**Staphylococcus aureus SAUSA300_2086 (Uncharacterized protein)**

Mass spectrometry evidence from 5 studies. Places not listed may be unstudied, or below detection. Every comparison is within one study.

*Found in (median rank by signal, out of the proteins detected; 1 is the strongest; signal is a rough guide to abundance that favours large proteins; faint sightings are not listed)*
cultured cells — #1000 of 1900 (1 study)

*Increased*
Stk1 (pknB) disruption vs control sdrE disruption, in Staphylococcus aureus USA300 JE2 transposon mutants grown overnight in Todd Hewitt broth: 2.3-fold (n=4)
6 µM L15 (5 h) vs DMSO, in Staphylococcus aureus USA300 Lac (JE2) cells: 2.1-fold (n=4)
cefazolin (16 µg/mL) vs untreated, in Staphylococcus aureus USA300 JE2 cultures in BHI broth: 6.7-fold (n=3)
growth on bovine serum vs growth on BHI, in Staphylococcus aureus JE2 (MRSA) cultures grown on agar: 1.9-fold (n=5)

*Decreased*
6 h vs 3 h of growth, in cells of Staphylococcus aureus USA300 LAC grown in TSB: 1.8-fold (n=4)
16 h vs 3 h of growth, in cells of Staphylococcus aureus USA300 LAC grown in TSB: 2.4-fold (n=4)
growth in milk vs growth on bovine serum, in Staphylococcus aureus JE2 (MRSA) cultures grown on agar: quantified only in Serum (n=5)